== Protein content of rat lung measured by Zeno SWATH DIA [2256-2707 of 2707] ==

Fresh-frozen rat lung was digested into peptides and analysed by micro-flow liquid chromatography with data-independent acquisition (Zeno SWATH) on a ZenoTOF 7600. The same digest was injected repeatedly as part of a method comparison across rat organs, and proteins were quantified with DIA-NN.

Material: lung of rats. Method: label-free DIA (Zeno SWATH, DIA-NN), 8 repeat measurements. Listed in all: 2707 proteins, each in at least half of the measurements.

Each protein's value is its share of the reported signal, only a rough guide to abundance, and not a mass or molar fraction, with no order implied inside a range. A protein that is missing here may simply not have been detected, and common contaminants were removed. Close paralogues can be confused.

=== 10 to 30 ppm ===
Gene	Accession	Protein name
Aarsd1	Q5XI97	Alanyl-tRNA editing protein Aarsd1
Abca5	Q8CF82	Cholesterol transporter ABCA5
Abcb1	P43245	ATP-dependent translocase ABCB1
Abcc3	O88563	ATP-binding cassette sub-family C member 3
Abcf3	Q66H39	ATP-binding cassette sub-family F member 3
Abhd6	Q5XI64	Monoacylglycerol lipase ABHD6
Acbd5	A0FKI7	Acyl-CoA-binding domain-containing protein 5
Acsm3	Q6SKG1	Acyl-coenzyme A synthetase ACSM3, mitochondrial
Acyp2	P35745	Acylphosphatase-2
Adam1	P70505	Disintegrin and metalloproteinase domain-containing protein 1
Adgrl3	Q9Z173	Adhesion G protein-coupled receptor L3
Akap1	O88884	A-kinase anchor protein 1, mitochondrial
Akap8	Q63014	A-kinase anchor protein 8
Akt2	P47197	RAC-beta serine/threonine-protein kinase
Alox5	P12527	Polyunsaturated fatty acid 5-lipoxygenase
Amdhd2	Q5BJY6	N-acetylglucosamine-6-phosphate deacetylase
Apcs	P23680	Serum amyloid P-component
Aplp2	P15943	Amyloid beta precursor like protein 2
Arfgap1	Q62848	ADP-ribosylation factor GTPase-activating protein 1
Arhgap24	Q5U2Z7	Rho GTPase-activating protein 24
Arhgap35	P81128	Rho GTPase-activating protein 35
Armt1	Q6AYT5	Damage-control phosphatase ARMT1
As3mt	Q8VHT6	Arsenite methyltransferase
Atg5	Q3MQ06	Autophagy protein 5
Azgp1	Q63678	Zinc-alpha-2-glycoprotein
Baiap2l1	Q3KR97	BAR/IMD domain-containing adapter protein 2-like 1
Bid	Q9JLT6	BH3-interacting domain death agonist
Bloc1s1	D3ZKU7	Biogenesis of lysosome-related organelles complex 1 subunit 1
Cadps	Q62717	Calcium-dependent secretion activator 1
Cand2	Q9R0L4	Cullin-associated NEDD8-dissociated protein 2
Cblb	Q8K4S7	E3 ubiquitin-protein ligase CBL-B
Cbr4	Q7TS56	3-oxoacyl-[acyl-carrier-protein] reductase
Cd14	Q63691	Monocyte differentiation antigen CD14
Cd200	P04218	OX-2 membrane glycoprotein
Cd99l2	Q8R1R5	CD99 antigen-like protein 2
Cdc26	Q6YDN7	Anaphase-promoting complex subunit CDC26
Cdc73	Q4V8C8	Parafibromin
Cdk11b	P46892	Cyclin-dependent kinase 11B
Cdk12	Q3MJK5	Cyclin-dependent kinase 12
Cdk2	Q63699	Cyclin-dependent kinase 2
Cdk9	Q641Z4	Cyclin-dependent kinase 9
Cdkn2aip	Q5U2X0	CDKN2A-interacting protein
Chi3l1	Q9WTV1	Chitinase-3-like protein 1
Chkb	O54783	Choline/ethanolamine kinase
Clic2	Q5M883	Chloride intracellular channel protein 2
Clpb	Q9WTT2	Mitochondrial disaggregase
Cndp1	Q66HG3	Beta-Ala-His dipeptidase
Cnot10	Q5XIA4	CCR4-NOT transcription complex subunit 10
Cnot9	Q5PQL2	CCR4-NOT transcription complex subunit 9
Coq6	Q68FU7	Ubiquinone biosynthesis monooxygenase COQ6, mitochondrial
Coq8a	Q5BJQ0	Atypical kinase COQ8A, mitochondrial
Coq9	Q68FT1	Ubiquinone biosynthesis protein COQ9, mitochondrial
Cox6a1	P10818	Cytochrome c oxidase subunit 6A1, mitochondrial
Cpsf7	Q5XI29	Cleavage and polyadenylation specificity factor subunit 7
Crat	Q704S8	Carnitine O-acetyltransferase
Crnkl1	P63155	Crooked neck-like protein 1
Crym	Q9QYU4	Ketimine reductase mu-crystallin
Cstf1	Q5BJQ6	Cleavage stimulation factor subunit 1
Ctcf	Q9R1D1	Transcriptional repressor CTCF
Ctse	P16228	Cathepsin E
Custos	Q5I034	Protein CUSTOS
Cwc27	Q5XIB2	Spliceosome-associated protein CWC27 homolog
Cyp2g1	P10610	Cytochrome P450 2G1
Cyp4v2	A2RRT9	Cytochrome P450 4V2
Dcaf11	Q5M9G8	DDB1- and CUL4-associated factor 11
Dgkz	O08560	Diacylglycerol kinase zeta
Dhx30	Q5BJS0	ATP-dependent RNA helicase DHX30
Dmac2l	Q5XIM4	ATP synthase subunit s, mitochondrial
Dnm1	P21575	Dynamin-1
Dnmt1	Q9Z330	DNA (cytosine-5)-methyltransferase 1
Dnttip1	Q91Y53	Deoxynucleotidyltransferase terminal-interacting protein 1
Dock9	Q63603	Dedicator of cytokinesis protein 9
Dpep2	Q5M872	Dipeptidase 2
Dus3l	Q3KRC5	tRNA-dihydrouridine(47) synthase [NAD(P)(+)]-like
Echdc3	Q3MIE0	Enoyl-CoA hydratase domain-containing protein 3, mitochondrial
Ecsit	Q5XIC2	Evolutionarily conserved signaling intermediate in Toll pathway, mitochondrial
Eif2b4	Q63186	Translation initiation factor eIF2B subunit delta
Eipr1	Q5PPK9	EARP and GARP complex-interacting protein 1
Elmo3	Q499U2	Engulfment and cell motility protein 3
Enpp3	P97675	Ectonucleotide pyrophosphatase/phosphodiesterase family member 3
Enpp5	P84039	Ectonucleotide pyrophosphatase/phosphodiesterase family member 5
Epdr1	Q5XII0	Mammalian ependymin-related protein 1
Exoc6	O54923	Exocyst complex component 6
Fam3c	Q810F4	Protein FAM3C
Fbxo30	Q5XI67	F-box only protein 30
Fgf1	P61149	Fibroblast growth factor 1
Fhit	Q9JIX3	Bis(5'-adenosyl)-triphosphatase
Fxn	D3ZYW7	Frataxin, mitochondrial
Fyn	Q62844	Tyrosine-protein kinase Fyn
Gaa	Q6P7A9	Lysosomal alpha-glucosidase
Gas7	O55148	Growth arrest-specific protein 7
Gdpd1	Q0VGK4	Lysophospholipase D GDPD1
Gfm1	Q07803	Elongation factor G, mitochondrial
Ggact	Q4KM86	Gamma-glutamylaminecyclotransferase
Ggps1	Q6F596	Geranylgeranyl pyrophosphate synthase
Ghitm	Q5XIA8	Growth hormone-inducible transmembrane protein
Glmp	Q68FV6	Glycosylated lysosomal membrane protein
Gnpat	Q9ES71	Dihydroxyacetone phosphate acyltransferase
Golph3	Q9ERE4	Golgi phosphoprotein 3
Gpcpd1	Q80VJ4	Glycerophosphocholine phosphodiesterase GPCPD1
Gpld1	Q8R2H5	Phosphatidylinositol-glycan-specific phospholipase D
Gpsm3	Q6MG88	G-protein-signaling modulator 3
Grk5	Q62833	G protein-coupled receptor kinase 5
Grk6	P97711	G protein-coupled receptor kinase 6
Gtf2f2	Q01750	General transcription factor IIF subunit 2
Gtpbp1	D2XV59	GTP-binding protein 1
Gypc	Q6XFR6	Glycophorin-C
Hexim1	Q5M9G1	Protein HEXIM1
Hint3	Q8K3P7	Adenosine 5'-monophosphoramidase HINT3
Hmgcs1	P17425	Hydroxymethylglutaryl-CoA synthase, cytoplasmic
Hspa14	Q6AYB4	Heat shock 70 kDa protein 14
Hspbp1	Q6IMX7	Hsp70-binding protein 1
Htt	P51111	Huntingtin
Ift22	Q5FVJ7	Intraflagellar transport protein 22 homolog
Ikbkg	Q6TMG5	NF-kappa-B essential modulator
Impact	Q5GFD9	Protein IMPACT
Inpp4a	Q62784	Inositol polyphosphate-4-phosphatase type I A
Inppl1	Q9WVR3	Phosphatidylinositol 3,4,5-trisphosphate 5-phosphatase 2
Ireb2	Q62751	Iron-responsive element-binding protein 2
Isoc2	Q5U3Z3	Isochorismatase domain-containing protein 2
Itpka	P17105	Inositol-trisphosphate 3-kinase A
Itpr3	Q63269	Inositol 1,4,5-trisphosphate-gated calcium channel ITPR3
Iws1	Q3SWT4	Protein IWS1 homolog
Jph2	Q2PS20	Junctophilin-2
Jpt2	Q5BK20	Jupiter microtubule associated homolog 2
Katnal1	Q5XIK7	Katanin p60 ATPase-containing subunit A-like 1
Kcnab2	P62483	Voltage-gated potassium channel subunit beta-2
Kif3c	O55165	Kinesin-like protein KIF3C
Lcmt1	Q6P4Z6	Leucine carboxyl methyltransferase 1
Magi1	Q4L1J4	Membrane-associated guanylate kinase, WW and PDZ domain-containing protein 1
Maip1	Q6AY04	m-AAA protease-interacting protein 1, mitochondrial
Manba	Q4FZV0	Beta-mannosidase
Map1a	P34926	Microtubule-associated protein 1A
Mavs	Q66HG9	Mitochondrial antiviral-signaling protein
Mbl2	P08661	Mannose-binding protein C
Mcm6	Q62724	DNA replication licensing factor MCM6
Mcrip1	B0BN72	Mapk-regulated corepressor-interacting protein 1
Mgmt	P24528	Methylated-DNA--protein-cysteine methyltransferase
Mindy1	Q5BJQ2	Ubiquitin carboxyl-terminal hydrolase MINDY-1
Mlst8	Q9Z2K5	Target of rapamycin complex subunit LST8
Morf4l1	Q6AYU1	Mortality factor 4-like protein 1
Mpz	P06907	Myelin protein P0
Mre11	Q9JIM0	Double-strand break repair protein MRE11
Mrpl38	Q5PQN9	Large ribosomal subunit protein mL38
Msh2	P54275	DNA mismatch repair protein Msh2
Mt-nd5	P11661	NADH-ubiquinone oxidoreductase chain 5
Mug2	Q6IE52	Murinoglobulin-2
Naa35	Q6DKG0	N-alpha-acetyltransferase 35, NatC auxiliary subunit
Naprt	Q6XQN1	Nicotinate phosphoribosyltransferase
Ncdn	O35095	Neurochondrin
Ndufa11	Q80W89	NADH dehydrogenase [ubiquinone] 1 alpha subcomplex subunit 11
Nme7	Q9QXL7	Nucleoside diphosphate kinase homolog 7
Npr3	P41740	Atrial natriuretic peptide receptor 3
Nrxn1	Q63372	Neurexin-1
Nucks1	Q9EPJ0	Nuclear ubiquitous casein and cyclin-dependent kinase substrate 1
Nudt19	Q6AYD9	Acyl-coenzyme A diphosphatase NUDT19
Nup35	Q68FY1	Nucleoporin NUP35
Os9	Q5RKH6	Protein OS-9
Oxr1	Q4V8B0	Oxidation resistance protein 1
Paf1	Q4V886	RNA polymerase II-associated factor 1 homolog
Pank4	Q923S8	4'-phosphopantetheine phosphatase
Pde2a	Q01062	cGMP-dependent 3',5'-cyclic phosphodiesterase
Pdgfrb	Q05030	Platelet-derived growth factor receptor beta
Pdk2	Q64536	[Pyruvate dehydrogenase (acetyl-transferring)] kinase isozyme 2, mitochondrial
Pelo	Q5XIP1	Protein pelota homolog
Pes1	Q3B8N8	Pescadillo homolog
Pex14	Q642G4	Peroxisomal membrane protein PEX14
Pex5	Q2M2R8	Peroxisomal targeting signal 1 receptor
Pfkfb2	Q9JJH5	6-phosphofructo-2-kinase/fructose-2,6-bisphosphatase 2
Pgpep1	Q76IC5	Pyroglutamyl-peptidase 1
Phf11	Q5I0E2	PHD finger protein 11
Phgdh	O08651	D-3-phosphoglycerate dehydrogenase
Phldb1	Q63312	Pleckstrin homology-like domain family B member 1
Pip4k2b	O88377	Phosphatidylinositol 5-phosphate 4-kinase type-2 beta
Pip5k1c	Q5I6B8	Phosphatidylinositol 4-phosphate 5-kinase type-1 gamma
Pla2g4a	P50393	Cytosolic phospholipase A2
Pla2g6	P97570	85/88 kDa calcium-independent phospholipase A2
Plaat3	P53817	Phospholipase A and acyltransferase 3
Plod1	Q63321	Procollagen-lysine,2-oxoglutarate 5-dioxygenase 1
Plxna3	D3ZPX4	Plexin-A3
Poglut1	G3V9D0	Protein O-glucosyltransferase 1
Polr2g	P62489	DNA-directed RNA polymerase II subunit RPB7
Ppil3	Q812D3	Peptidyl-prolyl cis-trans isomerase-like 3
Ppp1r11	Q6MFY6	E3 ubiquitin-protein ligase PPP1R11
Prkaa2	Q09137	5'-AMP-activated protein kinase catalytic subunit alpha-2
Prpf38b	Q6AXY7	Pre-mRNA-splicing factor 38B
Prrc2a	Q6MG48	Protein PRRC2A
Pxk	Q4FZZ1	PX domain-containing protein kinase-like protein
Rab13	P35286	Ras-related protein Rab-13
Rab3b	Q63941	Ras-related protein Rab-3B
Rab3gap1	P69735	Rab3 GTPase-activating protein catalytic subunit
Rapgef2	F1M386	Rap guanine nucleotide exchange factor 2
Rasgrp2	P0C643	RAS guanyl-releasing protein 2
Rbm47	Q66H68	RNA-binding protein 47
Rbm4b	Q64LC9	RNA-binding protein 4B
Rbm5	B2GV05	RNA-binding protein 5
Rfc2	Q641W4	Replication factor C subunit 2
Rhot2	Q7TSA0	Mitochondrial Rho GTPase 2
Rmdn1	Q4G069	Regulator of microtubule dynamics protein 1
Rnase4	O55004	Ribonuclease 4
Rnf114	Q6J2U6	E3 ubiquitin-protein ligase RNF114
Rnf123	D3ZXK7	E3 ubiquitin-protein ligase RNF123
Rnf181	Q6AXU4	E3 ubiquitin-protein ligase RNF181
Rpap3	Q68FQ7	RNA polymerase II-associated protein 3
Rtf2	Q3T1J8	Replication termination factor 2
Rwdd4	Q569B7	RWD domain-containing protein 4
S100a1	P35467	Protein S100-A1
Sardh	Q64380	Sarcosine dehydrogenase, mitochondrial
Scaf8	Q63623	SR-related and CTD-associated factor 8
Scamp1	P56603	Secretory carrier-associated membrane protein 1
Scn8a	O88420	Sodium channel protein type 8 subunit alpha
Scrn1	Q6AY84	Secernin-1
Serpina10	Q62975	Protein Z-dependent protease inhibitor
Serpine2	P07092	Glia-derived nexin
Sf3b4	Q6AYL5	Splicing factor 3B subunit 4
Sgpl1	Q8CHN6	Sphingosine-1-phosphate lyase 1
Sh3bp4	Q9JJS5	SH3 domain-binding protein 4
Shc1	Q5M824	SHC-transforming protein 1
Sigirr	Q4V892	Single Ig IL-1-related receptor
Skap2	Q920G0	Src kinase-associated phosphoprotein 2
Slc9a1	P26431	Sodium/hydrogen exchanger 1
Smad2	O70436	Mothers against decapentaplegic homolog 2
Smpd2	Q9ET64	Sphingomyelin phosphodiesterase 2
Snrpc	D3ZCL3	U1 small nuclear ribonucleoprotein C
Spryd4	Q4FZT8	SPRY domain-containing protein 4
Spryd7	Q5M7T2	SPRY domain-containing protein 7
Sptlc1	D4A2H2	Serine palmitoyltransferase 1
Srr	Q76EQ0	Serine racemase
Stbd1	Q5FVN1	Starch-binding domain-containing protein 1
Stk10	E9PTG8	Serine/threonine-protein kinase 10
Stn1	Q6AYD2	CST complex subunit STN1
Stx18	Q68FW4	Syntaxin-18
Stx3	Q08849	Syntaxin-3
Stx6	Q63635	Syntaxin-6
Stxbp5	Q9WU70	Syntaxin-binding protein 5
Surf1	Q9QXU2	Surfeit locus protein 1
Swi5	Q63ZV7	DNA repair protein SWI5 homolog
Sycp1	Q03410	Synaptonemal complex protein 1
Syf2	Q4QRB2	Pre-mRNA-splicing factor SYF2
Synrg	Q9JKC9	Synergin gamma
Taf9	Q5BKE0	Transcription initiation factor TFIID subunit 9
Taok1	O88664	Serine/threonine-protein kinase TAO1
Taok2	Q9JLS3	Serine/threonine-protein kinase TAO2
Tax1bp1	Q66HA4	Tax1-binding protein 1 homolog
Tbce	Q5FVQ9	Tubulin-specific chaperone E
Tdrd7	Q9R1R4	Tudor domain-containing protein 7
Tecpr1	Q3ZBA0	Tectonin beta-propeller repeat-containing protein 1
Them6	Q5XIE1	Protein THEM6
Thoc1	P59924	THO complex subunit 1
Thoc5	Q68FX7	THO complex subunit 5 homolog
Timm21	Q5U2X7	Mitochondrial import inner membrane translocase subunit Tim21
Tm9sf1	Q66HF2	Transmembrane 9 superfamily member 1
Tmco1	Q5I0H4	Calcium load-activated calcium channel
Tmed3	Q6AY25	Transmembrane emp24 domain-containing protein 3
Tmem126a	Q5HZA9	Transmembrane protein 126A
Tmx2	Q5XIK2	Thioredoxin-related transmembrane protein 2
Trafd1	Q99MM4	TRAF-type zinc finger domain-containing protein 1
Tsfm	Q9QYU2	Elongation factor Ts, mitochondrial
Ttc9c	Q6P5P3	Tetratricopeptide repeat protein 9C
Txndc9	Q8K581	Thioredoxin domain-containing protein 9
Ubac1	Q5XIR9	Ubiquitin-associated domain-containing protein 1
Ube2b	P63149	Ubiquitin-conjugating enzyme E2 B
Ubxn4	Q5HZY0	UBX domain-containing protein 4
Ufsp2	Q5XIB4	Ufm1-specific protease 2
Ugdh	O70199	UDP-glucose 6-dehydrogenase
Ugt1a7	Q64633	UDP-glucuronosyltransferase 1A7
Unc119	Q62885	Protein unc-119 homolog A
Usp10	Q3KR59	Ubiquitin carboxyl-terminal hydrolase 10
Usp16	Q2KJ09	Ubiquitin carboxyl-terminal hydrolase 16
Usp4	B2GUZ1	Ubiquitin carboxyl-terminal hydrolase 4
Vamp5	Q9Z2J5	Vesicle-associated membrane protein 5
Vipas39	Q5PQN6	Spermatogenesis-defective protein 39 homolog
Vti1a	Q9JI51	Vesicle transport through interaction with t-SNAREs homolog 1A
Vwa1	Q642A6	von Willebrand factor A domain-containing protein 1
Wdr35	A6N6J5	WD repeat-containing protein 35
Wdr7	Q9ERH3	WD repeat-containing protein 7
Wdr70	Q5EB92	WD repeat-containing protein 70
Wdr91	B2RYI0	WD repeat-containing protein 91
Xrcc1	Q9ESZ0	DNA repair protein XRCC1
Xylb	Q3MIF4	Xylulose kinase
Yipf3	Q6TUD4	Protein YIPF3
Yme1l1	Q925S8	ATP-dependent zinc metalloprotease YME1L1
Yod1	Q32Q05	Ubiquitin thioesterase OTU1
Zc3h18	Q6TQE1	Zinc finger CCCH domain-containing protein 18
Zmynd10	Q6AXZ5	Zinc finger MYND domain-containing protein 10
Zw10	Q4V8C2	Centromere/kinetochore protein zw10 homolog

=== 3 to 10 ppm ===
Symbol	Accession	Name
Aacs	Q9JMI1	Acetoacetyl-CoA synthetase
Adap2	Q9JK15	Arf-GAP with dual PH domain-containing protein 2
Adgrf5	Q9WVT0	Adhesion G protein-coupled receptor F5
Ampd3	O09178	AMP deaminase 3
Ankle2	Q7TP65	Ankyrin repeat and LEM domain-containing protein 2
Arhgap44	F1LQX4	Rho GTPase-activating protein 44
Atp6ap1	O54715	V-type proton ATPase subunit S1
Atxn3	O35815	Ataxin-3
Aup1	A1L134	Lipid droplet-regulating VLDL assembly factor AUP1
Basp1	Q05175	Brain acid soluble protein 1
Bcr	F1LXF1	Breakpoint cluster region protein
Bet1	Q62896	BET1 homolog
Bod1	Q6AYJ2	Biorientation of chromosomes in cell division protein 1
Borcs6	Q66H43	BLOC-1-related complex subunit 6
Ca5b	Q66HG6	Carbonic anhydrase 5B, mitochondrial
Camkk2	O88831	Calcium/calmodulin-dependent protein kinase kinase 2
Camsap2	D4AEC2	Calmodulin-regulated spectrin-associated protein 2
Cap2	P52481	Adenylyl cyclase-associated protein 2
Cd82	O70352	CD82 antigen
Cdc37l1	Q5XIC3	Hsp90 co-chaperone Cdc37-like 1
Cdc42bpa	O54874	Serine/threonine-protein kinase MRCK alpha
Cdk17	O35831	Cyclin-dependent kinase 17
Cdk18	O35832	Cyclin-dependent kinase 18
Cfap36	Q4V8E4	Cilia- and flagella-associated protein 36
Cfap418	Q6AY71	Cilia- and flagella-associated protein 418
Chchd6	D4A7N1	MICOS complex subunit Mic25
Ciao3	Q5BK18	Cytosolic iron-sulfur assembly component 3
Clcn7	P51799	H(+)/Cl(-) exchange transporter 7
Clstn1	Q6Q0N0	Calsyntenin-1
Coq7	Q63619	NADPH-dependent 3-demethoxyubiquinone 3-hydroxylase, mitochondrial
Cpsf4	Q5FVR7	Cleavage and polyadenylation specificity factor subunit 4
Cyb5r2	Q6AY12	NADH-cytochrome b5 reductase 2
Cyld	Q66H62	Ubiquitin carboxyl-terminal hydrolase CYLD
Dcx	Q9ESI7	Neuronal migration protein doublecortin
Decr2	Q9Z2M4	Peroxisomal 2,4-dienoyl-CoA reductase [(3E)-enoyl-CoA-producing]
Dgka	P51556	Diacylglycerol kinase alpha
Dhx36	D4A2Z8	ATP-dependent DNA/RNA helicase DHX36
Dlgap2	P97837	Disks large-associated protein 2
Dnajc2	Q7TQ20	DnaJ homolog subfamily C member 2
Dnase2	Q9QZK8	Deoxyribonuclease-2-alpha
Dohh	Q5PPJ4	Deoxyhypusine hydroxylase
Dpys	Q63150	Dihydropyrimidinase
Dtnbp1	Q5M834	Dysbindin
Dynll2	Q78P75	Dynein light chain 2, cytoplasmic
Eif2b1	Q64270	Translation initiation factor eIF2B subunit alpha
Elac2	Q8CGS5	Zinc phosphodiesterase ELAC protein 2
Ercc3	Q4G005	General transcription and DNA repair factor IIH helicase/translocase subunit XPB
Faah	P97612	Fatty-acid amide hydrolase 1
Fbxo3	D4ABP9	F-box only protein 3
Fdft1	Q02769	Squalene synthase
Fyttd1	Q7TQ84	UAP56-interacting factor
Gcc2	D3ZZL9	GRIP and coiled-coil domain-containing protein 2
Gckr	Q07071	Glucokinase regulatory protein
Ggcx	O88496	Vitamin K-dependent gamma-carboxylase
Ggh	Q62867	Gamma-glutamyl hydrolase
Glt8d1	Q6AYF6	Glycosyltransferase 8 domain-containing protein 1
Gmeb2	O88873	Glucocorticoid modulatory element-binding protein 2
Gosr1	Q62931	Golgi SNAP receptor complex member 1
Gp5	O08770	Platelet glycoprotein V
Gpsm1	Q9R080	G-protein-signaling modulator 1
Gzmm	Q03238	Granzyme M
Hcfc2	Q5RKG2	Host cell factor 2
Hmox1	P06762	Heme oxygenase 1
Ift70a2	Q4QQS2	Intraflagellar transport protein 70A2
Ikbkb	Q9QY78	Inhibitor of nuclear factor kappa-B kinase subunit beta
Impa2	Q8CIN7	Inositol monophosphatase 2
Itfg1	Q8R4E1	T-cell immunomodulatory protein
Itpkb	P42335	Inositol-trisphosphate 3-kinase B
Itpr2	P29995	Inositol 1,4,5-trisphosphate-gated calcium channel ITPR2
Jam3	Q68FQ2	Junctional adhesion molecule C
Lin7a	Q9Z250	Protein lin-7 homolog A
Lonp2	Q3MIB4	Lon protease homolog 2, peroxisomal
Lpl	Q06000	Lipoprotein lipase
Madd	O08873	MAP kinase-activating death domain protein
Man1b1	B2GUY0	Endoplasmic reticulum mannosyl-oligosaccharide 1,2-alpha-mannosidase
Map4k3	Q924I2	Mitogen-activated protein kinase kinase kinase kinase 3
Marcksl1	Q9EPH2	MARCKS-related protein
Mark1	O08678	Serine/threonine-protein kinase MARK1
Mark3	Q8VHF0	MAP/microtubule affinity-regulating kinase 3
Mbl1	P19999	Mannose-binding protein A
Mecr	Q9Z311	Enoyl-[acyl-carrier-protein] reductase, mitochondrial
Mef2d	O89038	Myocyte-specific enhancer factor 2D
Mettl26	Q497C3	Methyltransferase-like 26
Mff	Q4KM98	Mitochondrial fission factor
Micu1	Q6P6Q9	Calcium uptake protein 1, mitochondrial
Minpp1	O35217	Multiple inositol polyphosphate phosphatase 1
Mrpl11	Q5XIE3	Large ribosomal subunit protein uL11m
Mrpl22	P0C2C0	Large ribosomal subunit protein uL22m
Mrpl3	P18665	Large ribosomal subunit protein uL3m
Mrpl40	P83565	Large ribosomal subunit protein mL40
Mrpl42	P0C2B9	Large ribosomal subunit protein mL42
Mrps26	Q9EPJ3	Small ribosomal subunit protein mS26
Mrps7	Q5I0K8	Small ribosomal subunit protein uS7m
Mvk	P17256	Mevalonate kinase
Mx1	P18588	Interferon-induced GTP-binding protein Mx1
Ndufaf3	O08776	NADH dehydrogenase [ubiquinone] 1 alpha subcomplex assembly factor 3
Ndufaf4	Q9NQR8	NADH dehydrogenase [ubiquinone] 1 alpha subcomplex assembly factor 4
Neo1	P97603	Neogenin
Neu1	Q99PW3	Sialidase-1
Nf1	P97526	Neurofibromin
Nif3l1	Q4V7D6	NIF3-like protein 1
Nop16	Q1RP77	Nucleolar protein 16
Nova1	Q80WA4	RNA-binding protein Nova-1
Pah	P04176	Phenylalanine-4-hydroxylase
Pcolce	O08628	Procollagen C-endopeptidase enhancer 1
Pde4d	P14270	3',5'-cyclic-AMP phosphodiesterase 4D
Pdp2	O88484	[Pyruvate dehydrogenase [acetyl-transferring]]-phosphatase 2, mitochondrial
Pex3	Q9JJK4	Peroxisomal biogenesis factor 3
Phaf1	O08654	Phagosome assembly factor 1
Pigs	Q5XI31	GPI-anchor transamidase component PIGS
Pih1d1	Q4V7F5	PIH1 domain-containing protein 1
Pip4p1	Q5PPM8	Type 1 phosphatidylinositol 4,5-bisphosphate 4-phosphatase
Plod3	Q5U367	Multifunctional procollagen lysine hydroxylase and glycosyltransferase LH3
Pole3	Q642A5	DNA polymerase epsilon subunit 3
Polr2e	B0BNE2	DNA-directed RNA polymerases I, II, and III subunit RPABC1
Ppp2r2d	P56932	Serine/threonine-protein phosphatase 2A 55 kDa regulatory subunit B delta isoform
Prnp	P13852	Major prion protein
Pros1	P53813	Vitamin K-dependent protein S
Prxl2b	D3ZVR7	Prostamide/prostaglandin F synthase
Q5M951	Q5M951	UPF0688 protein C1orf174 homolog
Q6AY72	Q6AY72	UPF0449 protein C19orf25 homolog
Rae1	Q3SWS8	mRNA export factor
Rassf2	Q3B7D5	Ras association domain-containing protein 2
Rbck1	Q62921	RanBP-type and C3HC4-type zinc finger-containing protein 1
Rbfox2	A1A5R1	RNA binding protein fox-1 homolog 2
Rgs18	Q4L0E8	Regulator of G-protein signaling 18
Rgs7	P49803	Regulator of G-protein signaling 7
Rnf40	Q8CJB9	E3 ubiquitin-protein ligase BRE1B
Rogdi	Q4V7D2	Protein rogdi homolog
Rxra	Q05343	Retinoic acid receptor RXR-alpha
Sdc4	P34901	Syndecan-4
Selenof	Q923V8	Selenoprotein F
Sgf29	P0C606	SAGA-associated factor 29
Shfl	Q5RJN4	Shiftless antiviral inhibitor of ribosomal frameshifting protein homolog
Shoc2	Q6AYI5	Leucine-rich repeat protein SHOC-2
Sil1	Q6P6S4	Nucleotide exchange factor SIL1
Sipa1l1	O35412	Signal-induced proliferation-associated 1-like protein 1
Sirt1	A0A0G2JZ79	NAD-dependent protein deacetylase sirtuin-1
Slc12a5	Q63633	Solute carrier family 12 member 5
Slc16a1	P53987	Monocarboxylate transporter 1
Slc7a5	Q63016	Large neutral amino acids transporter small subunit 1
Spata18	Q6AYL6	Mitochondria-eating protein
Spn	P13838	Leukosialin
Spp2	Q62740	Secreted phosphoprotein 24
Sytl4	Q8VHQ7	Synaptotagmin-like protein 4
Taco1	B2RYT9	Translational activator of cytochrome c oxidase 1
Tdrp	Q498E2	Testis development-related protein
Timm10	P62074	Mitochondrial import inner membrane translocase subunit Tim10
Tmem163	A9CMA6	Transmembrane protein 163
Tmub1	Q53AQ4	Transmembrane and ubiquitin-like domain-containing protein 1
Tprg1l	A8WCF8	Tumor protein p63-regulated gene 1-like protein
Tsga10	Q9Z220	Testis-specific gene 10 protein
Tssc4	Q5XIB1	U5 small nuclear ribonucleoprotein TSSC4
Ttl	Q9QXJ0	Tubulin--tyrosine ligase
Ube2d1	D3ZDK2	Ubiquitin-conjugating enzyme E2 D1
Usp19	Q6J1Y9	Ubiquitin carboxyl-terminal hydrolase 19
Wdr12	P61480	Ribosome biogenesis protein WDR12
Zc3h14	Q7TMD5	Zinc finger CCCH domain-containing protein 14
Zfp36l1	P17431	mRNA decay activator protein ZFP36L1
Zng1	Q99MB4	Zinc-regulated GTPase metalloprotein activator 1

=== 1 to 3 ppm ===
Gene	Accession	Name
Epm2a	Q91XQ2	Laforin
Fntb	Q02293	Protein farnesyltransferase subunit beta
Phrf1	Q63625	PHD and RING finger domain-containing protein 1
Rsrc2	Q5PQR4	Arginine/serine-rich coiled-coil protein 2
Sike1	Q5FWT9	Suppressor of IKBKE 1
Tfip11	Q5U2Y6	Tuftelin-interacting protein 11